**I79_009215 (Glutathione peroxidase) in Cricetulus griseus**

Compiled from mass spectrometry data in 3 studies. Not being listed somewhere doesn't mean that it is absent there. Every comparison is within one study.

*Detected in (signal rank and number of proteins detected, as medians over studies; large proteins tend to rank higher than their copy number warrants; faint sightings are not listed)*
CHO cells  #590 of 1100 (1 study)
CHO-K1 cells  #2100 of 5500 (1 study)
CHO-K1GS cells  #2200 of 4700 (1 study)